Kaz, E3 ubiquitin-protein transferase MAEA, Drosophila melanogaster

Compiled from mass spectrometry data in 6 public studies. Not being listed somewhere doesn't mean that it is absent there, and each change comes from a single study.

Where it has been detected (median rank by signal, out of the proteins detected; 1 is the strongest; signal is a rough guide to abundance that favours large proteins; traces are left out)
S2R+ cells | rank 1600 of 4200 (1 study)
prepupa | rank 3400 of 6900 (1 study)
larva | rank 3500 of 5000 (1 study)

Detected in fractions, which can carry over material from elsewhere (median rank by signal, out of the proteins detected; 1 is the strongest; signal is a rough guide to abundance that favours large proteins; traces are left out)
S2 cells, lipid droplets | rank 1200 of 4100 (1 study)

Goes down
salm knockdown vs wild type, in indirect flight muscles of adult Drosophila melanogaster: 1.8x (n=2)

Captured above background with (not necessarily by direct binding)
GFP-Muskelin pull-down vs non-transgenic control pull-down, in anti-GFP pull-downs from 0-2 hour old Drosophila melanogaster embryos: quantified only in GFP-Muskelin (n=2)
hangover-GFP anti-GFP IP vs untagged control anti-GFP IP, in nuclear extracts of Drosophila S2 cells: quantified only in hangover-GFP IP (n=3)